**PC 18:1_16:0**

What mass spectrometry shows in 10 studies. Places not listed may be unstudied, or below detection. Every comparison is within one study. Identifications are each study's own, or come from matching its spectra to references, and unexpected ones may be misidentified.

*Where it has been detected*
• brain (Mus musculus); 2 studies
• liver (Mus musculus); 2 studies
• MDA-MB-468 cells (Homo sapiens); 1 study
• blood serum (Homo sapiens); 1 study
• SKOV3IP1 cells (Homo sapiens); 1 study
• U2OS cells (Homo sapiens); 1 study
• blood plasma (Mus musculus); 1 study
• hippocampus (Mus musculus); 1 study
• isocortex (Mus musculus); 1 study
• lung (Mus musculus); 1 study
• lung (Mus musculus with Mycobacterium tuberculosis); 1 study
• mPDAC1 cells (Mus musculus); 1 study
• pancreatic cancer cells (Mus musculus); 1 study

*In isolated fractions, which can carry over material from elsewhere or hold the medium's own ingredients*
• culture medium (Homo sapiens); 1 study

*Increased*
• KrasG12D; Trp53-null mouse pancreatic ductal adenocarcinoma cells (mPDAC1) cultured in RPMI-1640 | lipid-depleted vs lipid-replete serum, in RPMI | 2.1× (n=3)

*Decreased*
• plasma of 36-week-old non-obese diabetic (NOD) mice | diabetic (type 1 diabetes) vs non-diabetic | 2× (n=30)